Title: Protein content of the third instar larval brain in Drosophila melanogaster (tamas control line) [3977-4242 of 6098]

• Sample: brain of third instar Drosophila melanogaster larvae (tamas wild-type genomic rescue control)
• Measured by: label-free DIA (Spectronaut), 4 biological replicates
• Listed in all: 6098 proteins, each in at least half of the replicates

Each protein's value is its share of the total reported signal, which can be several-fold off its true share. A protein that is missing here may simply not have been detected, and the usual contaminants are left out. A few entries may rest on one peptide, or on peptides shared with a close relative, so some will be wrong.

Cyp12a5 (Probable cytochrome P450 12a5, mitochondrial): 16 ppm; mRpS24 (Small ribosomal subunit protein uS3m): 16 ppm; CG5518 (Uncharacterized protein, isoform C): 16 ppm; orion (LD24308p): 16 ppm; Dmel\CG1951 (LD39455p): 16 ppm; Mia40 (GEO12235p1): 16 ppm; Alr (Sulfhydryl oxidase): 16 ppm; l(2)gd1 (Coiled-coil and C2 domain-containing protein 1-like): 16 ppm; MESR6 (LD22716p): 16 ppm; Strump (WASH complex subunit homolog 5): 15 ppm; Rhp (LD12055p): 15 ppm; metro (Menage a trois, isoform D): 15 ppm.
dnc (3',5'-cyclic-AMP phosphodiesterase): 15 ppm; ft (Cadherin-related tumor suppressor): 15 ppm; mr (Anaphase-promoting complex subunit 2): 15 ppm; raskol (Raskol, isoform A): 15 ppm; gus (Protein gustavus): 15 ppm; hep (Dual specificity mitogen-activated protein kinase kinase hemipterous): 15 ppm; Arfip (Arfaptin): 15 ppm; Polr3B (DNA-directed RNA polymerase III subunit RPC2): 15 ppm; Dmel\CG3552 (GDP-D-glucose phosphorylase 1): 15 ppm; SKI3 (LP07472p): 15 ppm; Dmel\CG5466 (GH15831p): 15 ppm; Dmel\CG1637 (Purple acid phosphatase): 15 ppm.
Dmel\CG13810 (FI22539p1): 15 ppm; Dmel\CG15747 (FI21110p1): 15 ppm; Prp4k (PRP4 pre-mRNA-processing factor 4 homolog): 15 ppm; Rtc1 (Probable RNA 3'-terminal phosphate cyclase-like protein): 15 ppm; kri (Krishah, isoform B): 15 ppm; Dmel\CG7523 (Transmembrane protein 192): 15 ppm; PGAP1 (GPI inositol-deacylase): 15 ppm; mt:ATPase6 (ATP synthase subunit a): 15 ppm; csw (Tyrosine-protein phosphatase corkscrew): 15 ppm; Dmel\CG4887 (FI21118p1): 15 ppm; Dmel\CG6805 (Uncharacterized protein, isoform B): 15 ppm; Dmel\CG14903 (Aminoacyl-tRNA hydrolase): 15 ppm.
Chd1 (Chromodomain-helicase-DNA-binding protein 1): 15 ppm; Sur-8 (Leucine-rich repeat protein soc-2 homolog): 15 ppm; trem (Trade embargo): 15 ppm; Rilpl (RILP-like protein homolog): 15 ppm; GstE5 (Glutathione S transferase E5): 15 ppm; lectin-24Db (HL05328p): 15 ppm; Tmem131 (Transmembrane protein 131 homolog): 15 ppm; Dmel\CG3520 (FI21439p1): 15 ppm; Dmel\CG7728 (LD38375p): 15 ppm; Ino80 (Chromatin-remodeling ATPase INO80): 15 ppm; LManI (Alpha-mannosidase): 15 ppm; D19B (D19B): 15 ppm.
Atg17 (Autophagy-related 17, isoform B): 15 ppm; Dmel\CG8441 (LD38910p): 15 ppm; Dmel\CG45071 (LD27370p): 15 ppm; grnd (Tumor necrosis factor receptor superfamily member grnd): 15 ppm; Dmel\CG7289 (LD12115p): 15 ppm; Dmel\CG42487 (Uncharacterized protein): 15 ppm; Dmel\CG3862 (RCC1-like domain-containing protein): 15 ppm; NT5E-2 (Ecto-5'-nucleotidase 2, isoform A): 15 ppm; Tsp3A (Tetraspanin): 15 ppm; PheRS-m (Probable phenylalanine--tRNA ligase, mitochondrial): 15 ppm; BcDNA.GH08385 (BcDNA.GH08385): 15 ppm; Dmel\CG9175 (FI09914p): 15 ppm.
Dmel\CG10508 (Uncharacterized protein, isoform K): 15 ppm; spri (Protein sprint): 15 ppm; Dmel\CG11030 (FI04466p): 15 ppm; knk (Knickkopf): 15 ppm; beta-Man (Beta-Mannosidase, isoform H): 15 ppm; bark (Protein bark beetle): 15 ppm; Fdx1 (Adrenodoxin-like protein 1, mitochondrial): 15 ppm; Nsun5 (28S rRNA (cytosine-C(5))-methyltransferase): 15 ppm; Lsp2 (Larval serum protein 2): 15 ppm; Bug22 (Cilia- and flagella-associated protein 20): 15 ppm; ckn (Caskin, isoform F): 15 ppm; Dmel\CG2747 (HEAT repeat-containing protein 5A): 15 ppm.
Pi4KIIalpha (Phosphatidylinositol 4-kinase type 2): 15 ppm; EG:39E1.2 (EG:39E1.2 protein): 15 ppm; Thg (Probable tRNA(His) guanylyltransferase): 15 ppm; Amacr (Alpha-methylacyl-CoA racemase, isoform A): 15 ppm; RhoGAP93B (Rho GTPase-activating protein 39): 15 ppm; PNUTS (Phosphatase 1 nuclear targeting subunit, isoform D): 15 ppm; CG7872 (DnaJ homolog subfamily C member 25 homolog): 15 ppm; TBC1D23 (TBC1 domain family member 23): 15 ppm; Syx18 (Syntaxin-18): 15 ppm; CG7218 (Protein TAPT1 homolog): 15 ppm; l(3)80Fg (DnaJ homolog subfamily C member 16): 15 ppm; Dmel\CG2701 (EG:95B7.9 protein): 15 ppm.
smp-30 (Regucalcin): 15 ppm; frj (Membrane-bound acylglycerophosphatidylinositol O-acyltransferase frj): 15 ppm; imd (Protein immune deficiency): 15 ppm; Catsup (Protein catecholamines up): 15 ppm; stv (Starvin, isoform E): 15 ppm; Pex11ab (Peroxin 11): 15 ppm; Pur-alpha (LD15002p): 15 ppm; Dmel\CG17982 (FI06457p): 15 ppm; Syx13 (LD27581p): 15 ppm; BaraC (GEO02306p1): 15 ppm; Dmel\CG14442 (SD08871p): 15 ppm; FRG1 (Protein FRG1 homolog): 15 ppm.
Dmel\CG5346 (FI07970p): 15 ppm; Dmel\CG4462 (IP21853p): 15 ppm; Dmel\CG4752 (FI03324p): 15 ppm; ome (Venom dipeptidyl peptidase 4): 15 ppm; Ets97D (DNA-binding protein Ets97D): 15 ppm; Dmel\CG3500 (Protein TEX261): 15 ppm; Dmel\CG12576 (Uncharacterized protein, isoform B): 15 ppm; cnn (Centrosomin): 15 ppm; mIF2 (FI21480p1): 15 ppm; PCNA2 (Proliferating cell nuclear antigen 2): 15 ppm; Cchl (Holocytochrome c-type synthase): 15 ppm; CG10055 (Protein SHQ1 homolog): 15 ppm.
ldbr (Lariat debranching enzyme): 14 ppm; RNaseZ (Ribonuclease Z, mitochondrial): 14 ppm; Dmel\CG4282 (LD21421p): 14 ppm; Syx8 (Syntaxin 8): 14 ppm; Taf7 (Transcription initiation factor TFIID subunit 7): 14 ppm; Dmel\CG1572 (LD04844p): 14 ppm; mud (Mushroom body defect, isoform J): 14 ppm; Pss (Phosphatidylserine synthase): 14 ppm; mdu (Meduse): 14 ppm; shn (Schnurri, isoform F): 14 ppm; JYalpha (Sodium/potassium-transporting ATPase subunit alpha): 14 ppm; Vps16A (Vacuolar protein sorting-associated protein 16 homolog): 14 ppm.
ZIPIC (Zinc finger protein ZIPIC): 14 ppm; Dscam3 (Down syndrome cell adhesion molecule 3, isoform C): 14 ppm; Dmel\CG13994 (E3 ubiquitin-protein ligase PPP1R11): 14 ppm; Mipp2 (2,3-bisphosphoglycerate 3-phosphatase): 14 ppm; Tbce (Tubulin-specific chaperone E): 14 ppm; Dmel\CG8617 (LD30408p): 14 ppm; mRpL30 (39S ribosomal protein L30, mitochondrial): 14 ppm; Sh (Potassium voltage-gated channel protein Shaker): 14 ppm; Psf2 (Probable DNA replication complex GINS protein PSF2): 14 ppm; Dpp10 (Venom dipeptidyl peptidase 4): 14 ppm; mxt (Eukaryotic translation initiation factor 4E-binding protein Mextli): 14 ppm; pot (GH09980p): 14 ppm.
Su(P) (Microsomal prostaglandin E synthase 2): 14 ppm; alpha-Est2 (Alpha-Esterase-2, isoform A): 14 ppm; anon-EST:Posey66 (Uncharacterized protein, isoform B): 14 ppm; Polr1F (RNA polymerase I subunit F): 14 ppm; ohgt (Protein cereblon): 14 ppm; wrm1 (Wurmchen 1, isoform B): 14 ppm; alpha-Est7 (Carboxylic ester hydrolase): 14 ppm; Cdk8 (Cyclin-dependent kinase 8): 14 ppm; Dmel\CG16989 (HEAT repeat-containing protein 6): 14 ppm; Agpat2 (1-acyl-sn-glycerol-3-phosphate acyltransferase): 14 ppm; Acbp6 (Acyl-CoA binding protein 6, isoform A): 14 ppm; Nans (N-acetylneuraminate-9-phosphate synthase): 14 ppm.
Usp32 (Ubiquitin carboxyl-terminal hydrolase 32): 14 ppm; Golgin84 (Golgin-84): 14 ppm; Eato (Engulfment ABC transporter in the ovary, isoform B): 14 ppm; mib1 (E3 ubiquitin-protein ligase mind-bomb): 14 ppm; CG10874-RB (LP11854p): 14 ppm; Pus10 (Putative tRNA pseudouridine synthase Pus10): 14 ppm; CT33252 (Uncharacterized protein, isoform E): 14 ppm; Dmel\CG9536 (LD47671p): 14 ppm; Hacd1 (Very-long-chain (3R)-3-hydroxyacyl-CoA dehydratase): 14 ppm; wun (Wunen, isoform C): 14 ppm; Tmx3 (LD24073p): 14 ppm; Dmel\CG34179 (Uncharacterized protein, isoform A): 14 ppm.
gukh (Wiskott-Aldrich syndrome protein family member): 14 ppm; Mon1 (Vacuolar fusion protein MON1 homolog): 14 ppm; CG7194 (Cyclic GMP-AMP synthase-like protein): 14 ppm; Dmel\CG31251 (Nuclear migration protein nudC): 14 ppm; ema (Protein CLEC16A homolog): 14 ppm; Pcf11 (Pcf11 cleavage and polyadenylation factor subunit, isoform G): 14 ppm; PolA1 (DNA polymerase alpha catalytic subunit): 14 ppm; side-VIII (Sidestep VIII, isoform B): 14 ppm; mRpS28 (FI07234p): 14 ppm; Dmel\CG15765 (GH28601p): 14 ppm; Git (ARF GTPase-activating protein Git): 14 ppm; Dmel\CG10984 (Uncharacterized protein, isoform B): 14 ppm.
11723 (LD29420p): 14 ppm; Dmel\CG12025 (RH22148p): 14 ppm; CG5566 (Uncharacterized protein, isoform C): 14 ppm; Su(z)2 (Protein suppressor 2 of zeste): 14 ppm; smo (Protein smoothened): 14 ppm; Dmel\CG5958 (MIP26555p1): 14 ppm; side-V (Sidestep V, isoform B): 14 ppm; Dmel\CG32225 (Lysosome-associated membrane glycoprotein 2-like luminal domain-containing protein): 14 ppm; Psn (Presenilin homolog): 14 ppm; Tbh (Tyramine beta-hydroxylase): 14 ppm; l(3)76BDm (FI18195p1): 14 ppm; dia (Protein diaphanous): 14 ppm.
mRpL45 (Large ribosomal subunit protein mL45): 14 ppm; Magi (LD27118p): 14 ppm; rswl (Mitochondrial ribonuclease P protein 1 homolog): 14 ppm; CG5100 (LD41948p): 14 ppm; HDAC4 (Histone deacetylase): 14 ppm; anon-WO0118547.141 (Uncharacterized protein, isoform A): 14 ppm; Dnz1 (Palmitoyltransferase): 14 ppm; spdi (FI18193p1): 14 ppm; zormin (Zormin, isoform G): 14 ppm; Dmel\CG5746 (Uncharacterized protein, isoform E): 14 ppm; Ppat-Dpck (Bifunctional phosphopantetheine adenylyltransferase - Dephospho-CoA kinase): 14 ppm; Dmel\CG43737 (Uncharacterized protein, isoform C): 14 ppm.
fu (Serine/threonine-protein kinase fused): 14 ppm; 5PtaseI (Inositol-polyphosphate 5-phosphatase): 14 ppm; Q9VA71 (FI19924p1): 14 ppm; CG33331 (Phosphatidate cytidylyltransferase, mitochondrial): 14 ppm; Gnmt (Glycine N-methyltransferase): 14 ppm; Pde1c (Dual specificity calcium/calmodulin-dependent 3',5'-cyclic nucleotide phosphodiesterase 1): 14 ppm; Dmel\CG18731 (FI06539p): 14 ppm; su(w[a]) (Protein suppressor of white apricot): 14 ppm; nsl1 (Non-specific lethal 1, isoform N): 14 ppm; Tim10 (Mitochondrial import inner membrane translocase subunit Tim10): 14 ppm; CROT (Carnitine O-octanoyltransferase, isoform A): 14 ppm; Dmel\CG1092 (RE36666p): 14 ppm.
Su(var)3-7 (Protein suppressor of variegation 3-7): 14 ppm; sinu (Sinuous): 14 ppm; Mekk1 (Mekk1, isoform B): 14 ppm; Sas-4 (Spindle assembly abnormal 4): 14 ppm; Dmel\CG5445 (LD03052p): 14 ppm; Alg13 (N-acetylglucosaminyldiphosphodolichol N-acetylglucosaminyltransferase): 14 ppm; Trs33 (Trafficking protein particle complex subunit 6B): 14 ppm; mRpS6 (Small ribosomal subunit protein bS6m): 14 ppm; Phax (Phosphorylated adapter RNA export protein): 14 ppm; YL-1 (Vacuolar protein sorting-associated protein 72 homolog): 14 ppm; Hmx (Homeobox protein Hmx): 14 ppm; Dmel\CG17508 (RE41154p1): 14 ppm.
Baldspot (Very long chain fatty acid elongase 6): 14 ppm; ubl (Ubiquitin-like protein 5): 14 ppm; Dmel\CG34117 (Protein FMC1 homolog): 14 ppm; Atxn7 (Ataxin-7): 14 ppm; rho-7 (Presenilins-associated rhomboid-like protein, mitochondrial): 14 ppm; Ostm1 (GH26007p): 14 ppm; Dmel\CG4853 (Uncharacterized protein, isoform C): 14 ppm; cact (NF-kappa-B inhibitor cactus): 14 ppm; yki (Transcriptional coactivator yorkie): 14 ppm; cactin (Splicing factor Cactin): 14 ppm; Dmel\CG30015 (Uncharacterized protein, isoform F): 14 ppm; 65K (RRM domain-containing protein): 14 ppm.
dos (Protein daughter of sevenless): 14 ppm; Brat1 (Integrator complex assembly factor Brat1): 14 ppm; E2f1 (Transcription factor E2f1): 14 ppm; MME1 (Mitochondrial magnesium exporter 1): 13 ppm; Dmel\CG3045 (GH14326p): 13 ppm; mtTFB1 (Dimethyladenosine transferase 1, mitochondrial): 13 ppm; flw (Serine/threonine-protein phosphatase beta isoform): 13 ppm; Gbs-76A (Glycogen-binding subunit 76A): 13 ppm; MFS17 (Major facilitator superfamily transporter 17, isoform J): 13 ppm; Dmel\CG32109 (RE60105p): 13 ppm; Dmel\CG3448 (RE59279p): 13 ppm; IntS15 (Integrator complex subunit 15): 13 ppm.
BcDNA:RE24439 (GEO09993p1): 13 ppm; ZnT49B (Solute carrier family 30 member 9): 13 ppm; RhoGAP71E (Rho GTPase activating protein at 71E, isoform D): 13 ppm; tud (Protein tudor): 13 ppm; ph-d (Polyhomeotic distal, isoform A): 13 ppm; Hsp67Bc (Heat shock protein 67B3): 13 ppm; Rhau (RNA helicase): 13 ppm; SIDL (Trafficking protein particle complex subunit 10): 13 ppm; CG13805 (Chitin-binding type-2 domain-containing protein): 13 ppm; sloth2 (Ubiquinol-cytochrome c reductase complex assembly factor 6): 13 ppm; bys (Bystin): 13 ppm; Hmgcl (Hydroxymethylglutaryl-CoA lyase): 13 ppm.
Patj (Patj homolog): 13 ppm; PH4alphaSG2 (Procollagen-proline 4-dioxygenase): 13 ppm; Dmel\CG8915 (FI18001p1): 13 ppm; Noc3 (Nucleolar complex protein 3): 13 ppm; dop (Non-specific serine/threonine protein kinase): 13 ppm; AANATL2 (Arylalkylamine N-acetyltransferase-like 2): 13 ppm; mRpL13 (Large ribosomal subunit protein uL13m): 13 ppm; Liprin-beta (AT31531p): 13 ppm; hrm (Hermes, isoform A): 13 ppm; Reph (GH05923p): 13 ppm; Mis12 (Mis12): 13 ppm; slpr (Mitogen-activated protein kinase kinase kinase): 13 ppm.
Myo10A (Myosin 10A, isoform D): 13 ppm; Vps8 (Vacuolar protein sorting-associated protein 8 homolog): 13 ppm.